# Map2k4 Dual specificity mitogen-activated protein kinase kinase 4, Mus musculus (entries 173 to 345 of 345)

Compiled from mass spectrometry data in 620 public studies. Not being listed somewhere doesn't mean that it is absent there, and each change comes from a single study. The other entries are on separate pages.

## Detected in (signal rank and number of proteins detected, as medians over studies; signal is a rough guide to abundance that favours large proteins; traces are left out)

* cortical thymic epithelial cells	rank 1800 of 2900 (1 study)
* BV-2 cells	rank 2600 of 6200 (3 studies, 1200 to 2900)
* spermatogonia	rank 2500 of 5900 (2 studies, 2400 to 2600)
* cardiomyocytes	rank 2500 of 5800 (2 studies, 1300 to 3700)
* MEF cells	rank 2400 of 5100 (1 study)
* natural killer cells	rank 2200 of 4600 (2 studies, 2200 to 2300)
* small intestine epithelium	rank 2300 of 4900 (1 study)
* AML12 cells	rank 2100 of 4100 (3 studies, 1800 to 2300)
* muscle satellite cells	rank 1700 of 2700 (1 study)
* neocortex	rank 2400 of 5100 (1 study)
* macrophages	rank 2500 of 5500 (2 studies, 1400 to 3600)
* mast cells	rank 2700 of 6600 (1 study)
* kidney	rank 2600 of 5900 (17 studies, middle half 2200 to 3100)
* intestinal epithelial cells	rank 2900 of 7300 (1 study)
* spleen B cells	rank 2600 of 5900 (2 studies)
* muscle stem cells	rank 2600 of 5900 (2 studies, 2300 to 3000)
* liver	rank 2500 of 5400 (58 studies, middle half 2100 to 3000)
* neural retina	rank 2700 of 6200 (2 studies, 2500 to 2900)
* T cells	rank 2700 of 6100 (3 studies, 2600 to 2800)
* retinal progenitor cells	rank 2400 of 4700 (1 study)
* microglia	rank 2700 of 6100 (8 studies, middle half 2400 to 3200)
* full-grown oocytes	rank 2000 of 3200 (2 studies, 1100 to 2900)
* tendon	rank 2100 of 3600 (1 study)
* AML cells	rank 2600 of 5600 (1 study)
* NCU10K cells	rank 2100 of 3600 (1 study)
* aorta	rank 2400 of 4400 (3 studies, 880 to 2700)
* osteoclasts	rank 2100 of 3400 (1 study)
* Hoxb8 progenitor cells	rank 2500 of 4800 (1 study)
* ovary	rank 3000 of 6900 (2 studies, 2900 to 3000)
* astrocytes	rank 3000 of 6800 (2 studies, 2400 to 3600)
* fibroblasts	rank 2900 of 6400 (2 studies, 2800 to 3000)
* inhibitory forebrain neurons	rank 2200 of 3800 (1 study)
* T-cell blasts	rank 2300 of 4100 (1 study)
* saliva	rank 1900 of 2700 (1 study)
* gonadal white adipocytes	rank 3200 of 7600 (1 study)
* heart infarct border zone	rank 2000 of 2900 (1 study)
* hepatoma cells	rank 3400 of 8600 (1 study)
* ML-1 cells	rank 3100 of 7000 (1 study)
* pluripotent stem cells	rank 3100 of 7000 (1 study)
* pancreatic cancer organoids	rank 2700 of 5100 (1 study)
* alveolar macrophages	rank 2400 of 4000 (1 study)
* hepatocytes	rank 3300 of 7700 (2 studies, 2300 to 4200)
* marginal zone B cells	rank 2600 of 4900 (1 study)
* splenic marginal zone B cells	rank 2600 of 4900 (1 study)
* N9 microglia	rank 3000 of 6300 (1 study)
* reprogrammed hepatocytes	rank 2400 of 3800 (1 study)
* pancreatic islets	rank 3200 of 7200 (4 studies, 2600 to 3700)
* subcutaneous white adipose tissue	rank 3000 of 6100 (3 studies, 2100 to 3500)
* CLU177 cells	rank 2500 of 4100 (1 study)
* bone marrow monocytes	rank 2500 of 4100 (1 study)
* CGR8 cells	rank 3000 of 6000 (1 study)
* calvarial osteoblasts	rank 2700 of 4800 (1 study)
* mIMCD-3 cells	rank 2800 of 5100 (2 studies)
* circle of Willis	rank 2500 of 4000 (1 study)
* MutuDC cells	rank 3100 of 6400 (1 study)
* MIN6 cells	rank 3600 of 8300 (1 study)
* intestine	rank 3400 of 7600 (3 studies, 850 to 4100)
* pancreatic cancer cells	rank 3300 of 7100 (1 study)
* J774A.1 cells	rank 3100 of 5900 (1 study)
* brain endothelial cells	rank 2900 of 5500 (3 studies, 2200 to 3700)
* pancreatic epithelial cells	rank 2900 of 5400 (1 study)
* γδT17 cells	rank 3100 of 6100 (1 study)
* Neuro-2a cells	rank 3400 of 7200 (2 studies, 2000 to 4700)
* submandibular gland	rank 2500 of 3900 (1 study)
* RAW264.7 cells	rank 3000 of 5500 (2 studies, 2800 to 3200)
* embryonic stem cells	rank 2900 of 5100 (22 studies, middle half 2300 to 3300)
* Th17 cells	rank 3200 of 6000 (1 study)
* neural stem cells	rank 2600 of 4000 (3 studies, 2000 to 2700)
* preCFU-E bone marrow progenitors	rank 2700 of 4400 (1 study)
* splenic red pulp macrophages	rank 3300 of 6400 (1 study)
* primary hepatocytes	rank 2900 of 4900 (2 studies, 2800 to 3000)
* GT1-7 cells	rank 2500 of 3700 (1 study)
* preosteoclasts	rank 3100 of 5600 (1 study)
* naive CD8+ T cells	rank 2700 of 4300 (1 study)
* KP-1 cells	rank 2500 of 3600 (1 study)
* epididymal white adipose tissue	rank 3100 of 5500 (4 studies, 2200 to 3700)
* activated CD4+ T cells	rank 2900 of 4600 (2 studies, 2600 to 3100)
* bone marrow pro/pre-B cells	rank 2800 of 4200 (1 study)
* cortical cultures (Mus musculus with Human alphaherpesvirus 1)	rank 2700 of 4100 (1 study)
* IMG microglial cells	rank 3800 of 7700 (2 studies, 3400 to 4200)
* sublingual gland	rank 2700 of 3900 (1 study)
* Paneth cells (Mus musculus with Salmonella enterica)	rank 3000 of 4600 (1 study)
* glomerular endothelial cells	rank 2800 of 4000 (1 study)
* ileum	rank 3400 of 6100 (1 study)
* intestinal organoids	rank 3200 of 5300 (2 studies, 2400 to 4000)
* immortalized macrophages	rank 3100 of 4900 (1 study)
* adipose tissue	rank 3600 of 6500 (1 study)
* spermatocytes	rank 3700 of 7000 (1 study)
* proximal colon	rank 3400 of 5900 (1 study)
* calvaria	rank 3000 of 4600 (1 study)
* cortical cultures	rank 2900 of 4200 (1 study)
* forearm bone	rank 3600 of 6400 (1 study)
* distal colon	rank 3500 of 6000 (1 study)
* peritoneal exudate cells	rank 3200 of 4700 (1 study)
* activated splenocytes	rank 3300 of 5000 (1 study)
* Paneth cells	rank 3200 of 4600 (1 study)
* cortical GFP-negative cells	rank 3300 of 4700 (1 study)
* pelvis	rank 3900 of 6100 (1 study)
* femur	rank 4000 of 6200 (1 study)
* hippocampal graft (Homo sapiens with Mus musculus)	rank 5100 of 7600 (1 study)

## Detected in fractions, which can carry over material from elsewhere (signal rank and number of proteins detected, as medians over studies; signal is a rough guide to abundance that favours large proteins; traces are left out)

* blood plasma, extracellular vesicles	rank 280 of 1500 (1 study)
* hippocampus, cytosol	rank 680 of 7800 (1 study)
* cortical neuron neurites, neurites	rank 540 of 4500 (1 study)
* gastrocnemius muscle, soluble fraction	rank 630 of 4300 (1 study)
* brain, synaptoneurosomes	rank 640 of 4300 (1 study)
* cerebral cortex, cytosol	rank 910 of 8200 (1 study)
* cortical neuron soma, soma	rank 900 of 5800 (1 study)
* hippocampus, FACS-sorted mossy fiber synaptosomes	rank 600 of 2400 (1 study)
* frontal cortex, synaptosomes	rank 770 of 3100 (1 study)
* heart left ventricle, soluble fraction	rank 900 of 3800 (1 study)
* brain, extracellular vesicles	rank 890 of 3700 (1 study)
* cerebral cortex, synaptosomes	rank 1200 of 6400 (2 studies, 1000 to 1300)
* brain endothelial cells, extracellular vesicles	rank 1100 of 4900 (1 study)
* cerebral cortex, synaptoneurosomes	rank 1600 of 8600 (1 study)
* hippocampus, synaptosomes	rank 1200 of 5000 (3 studies, 1100 to 1300)
* brain and spinal cord, myelin	rank 1200 of 4400 (1 study)
* brain, membranes	rank 1300 of 4600 (1 study)
* striatum, synaptosomes	rank 1800 of 7800 (1 study)
* bone marrow, cytoplasm	rank 2100 of 7300 (1 study)

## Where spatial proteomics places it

* cytoplasm	liver

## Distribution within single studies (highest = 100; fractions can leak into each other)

* brain 100, liver 47, kidney 25
* late 2-cell embryo 100, 4-cell embryo 97, 8-cell embryo 93, late 1-cell embryo 92, down to blastocyst 50
* brain 100, liver 39, kidney 34
* brain 100, skeletal muscle 31, lung 28, spleen 27, down to subcutaneous white adipose tissue 16
* dorsal spinal cord 100, sciatic nerve 59, paw skin 36, dorsal root ganglion 29
* fractions of neural stem cells: cytosol 100, whole 81, nucleus 18
* fractions of 4T1 cells: large extracellular vesicles 100, small extracellular vesicles 77, blebbisomes 71, 2800 g pellet 39

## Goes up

* brain of C57BL/6J mice | 4 weeks vs 1 week of age | 1.5x (n=9)
* EpCAM+ colonic epithelial cells sorted from distal colon of C57BL/6 mice | C. rodentium-attached vs non-attached cells, wild-type infection at 6 dpi | 1.4x (n=3)
* neutrophils differentiated from mouse Hoxb8 cells for 4 days vs mouse Hoxb8 cell-derived progenitors, before differentiation | day 4 neutrophils vs day 0 progenitors, control cells | 2.7x (n=3)
* liver of C57BL/6N-background mice | Apc/Smad4 intestinal cancer cachexia vs wild-type littermates, males | 1.4x (n=2)
* cytoplasmic fraction of livers from 3-month-old C57BL/6 mice | hepatocyte-specific Atg7 knockout vs control | 1.8x
* cytoplasmic fraction of livers from 3-month-old C57BL/6 mice | hepatocyte Atg7 knockout with p62 T352A vs control | 1.7x
* mouse macrophages in culture | Neisseria OMVs (50 µg/mL, 24 h) vs PBS | 1.8x (n=3)
* oocytes isolated from mouse ovaries | postnatal day 5 vs day 2 | 1.6x (n=6)
* oocytes isolated from mouse ovaries | postnatal day 15 vs day 10 | 1.6x (n=6)
* primary hepatocytes isolated from liver of adult male C57BL/6NTac mice and 2D-cultured vs liver of adult male C57BL/6NTac mice | 24 h 2D culture of primary hepatocytes vs whole liver | 2.1x (n=8)
* mouse RAW264.7 macrophage cell line | IFN-γ and LPS (24 h) vs untreated | 2.5x (n=3, technical repeats)

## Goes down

* primary B cells from mouse lymph nodes, activated in culture | rapamycin vs no rapamycin, both with anti-IgM + anti-CD40 + IL-4 | 1.7x (n=3)
* blastocysts from C57BL/6J female x PWK/PhJ male mice, cultured in vitro from 8-cell embryos vs full-grown oocytes of C57BL/6J female mice | blastocyst vs full-grown oocyte | 3.2x (n=2)
* C2C12 mouse myotubes | sorafenib vs DMSO | 1.8x (n=3)
* CD8 T cells from spleen of mice | Ant2 knockout vs wild type | quantified only in Wild type (n=5)
* EpCAM+ colonic epithelial cells sorted from distal colon of C57BL/6 mice | wild-type C. rodentium-attached cells (6 dpi) vs uninfected | 1.5x (n=3)
* EpCAM+ colonic epithelial cells sorted from distal colon of C57BL/6 mice | CRM12 C. rodentium-attached cells (6 dpi) vs uninfected | 1.6x (n=3)
* gastrocnemius muscle of adult male mice | COX10 knockout vs wild type | 1.8x (n=3)
* ultrapure mitochondria isolated from hearts of 17-week-old mice | Ssbp1 knockout vs control | 2.2x (n=5)
* oocyte-like cells (mini-oocytes) induced in culture from mouse embryonic stem cells vs fully grown oocytes collected from ovaries of mice | 4F mini-oocytes (day 21) vs in vivo fully grown oocytes | 2.7x (n=3)
* oocyte-like cells (mini-oocytes) induced in culture from mouse embryonic stem cells vs fully grown oocytes collected from ovaries of mice | 8F mini-oocytes (day 21) vs in vivo fully grown oocytes | 3.8x (n=3)
* superior mesenteric artery of 14-week-old mice | smooth muscle-specific LRP1 knockout vs wild type | 1.8x (n=4)

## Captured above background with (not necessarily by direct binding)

* streptavidin pull-downs from striatum of adult mice with APEX2 expressed in dopaminergic neurons | APEX2 labeling vs APEX2-negative control | quantified only in Str APEX2 (n=4)

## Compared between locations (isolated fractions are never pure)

* Mus musculus | isolated brain endothelial cells vs full brain tissue | 3.3x lower (n=4)
* Mus musculus | dorsal spinal cord vs dorsal root ganglia | 3.3x higher (n=6)
* Mus musculus | kidney vs brain | 4.1x lower (n=2)
* Mus musculus | kidney vs brain | 3x lower (n=2)
* Mus musculus | liver vs brain | 2.1x lower (n=2)
* Mus musculus | liver vs brain | 2.6x lower (n=2)
* mouse neural stem cells | nucleus vs whole cell input | 4.5x lower (n=4)
* mouse neural stem cells | nucleus vs cytosol | 5.6x lower (n=4)
* Mus musculus | pDC vs cDC1 | 1.5x lower (n=4)

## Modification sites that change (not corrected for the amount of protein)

* S392 phosphorylation (P47809): mouse Ba/F3 pro-B cells expressing JAK2 | EPO vs untreated, wild-type JAK2 | 1.8x higher (n=4)
* S392 phosphorylation (P47809): mouse Ba/F3 pro-B cells expressing JAK2 | ruxolitinib and EPO vs EPO alone, wild-type JAK2 | 2.5x lower (n=4)
* S392 phosphorylation (P47809): liver of mice | long-acting glucagon analogue vs vehicle, chow diet | 1.8x higher (n=4)
* S78 phosphorylation (P47809): mouse 3T3-L1 adipocytes differentiated in culture | insulin (100 nM, 10 min) vs no insulin, in control cells | quantified only in control insulin (n=6)
* S78 phosphorylation (P47809): mouse 3T3-L1 adipocytes differentiated in culture | insulin (100 nM, 10 min) vs no insulin, in MPQ-treated cells | quantified only in MPQ insulin (n=4)
* S78 phosphorylation (P47809): mouse 3T3-L1 adipocytes differentiated in culture | chronic insulin vs untreated, both insulin-stimulated | 4.8x lower (n=4)
* S78 phosphorylation (P47809): ULK1/ULK2 double knockout mouse embryonic fibroblasts | HBSS starvation (1 h) vs fed DMEM, in ULK1-re-expressing cells | 3.4x lower (n=5)
* S78 phosphorylation (P47809): Erk1-knockout, Erk2-null mouse embryonic stem cells expressing analogue-sensitive Erk2 Q103A and inducible cRAF-ErT2 | 4OHT induction of cRAF-ErT2 (2 h) vs non-induced, both with DMSO | 2.2x higher (n=3)
* S78 phosphorylation (P47809): isolated pancreatic islets of mice | norepinephrine (30 min) vs untreated | 1.4x lower (n=3)
* S88 phosphorylation (P47809): quiescent primary lung fibroblasts from mice, grown to confluence in culture | 450 mOsm/l medium vs 350 mOsm/l control, both at 37 °C | 1.3x lower (n=2)
* S88 phosphorylation (P47809): quiescent primary lung fibroblasts from mice, grown to confluence in culture | 32 °C vs 37 °C, both in 350 mOsm/l medium | 2x lower (n=2)
* T389 phosphorylation (P47809): mouse Ba/F3 pro-B cells expressing JAK2 | JAK2 V617F vs wild-type JAK2, both untreated | quantified only in WT untreated (n=4)
* T389 phosphorylation (P47809): mouse Ba/F3 pro-B cells expressing JAK2 | EPO vs untreated, wild-type JAK2 | 1.8x higher (n=4)
* T389 phosphorylation (P47809): mouse Ba/F3 pro-B cells expressing JAK2 | ruxolitinib and EPO vs EPO alone, wild-type JAK2 | 2.5x lower (n=4)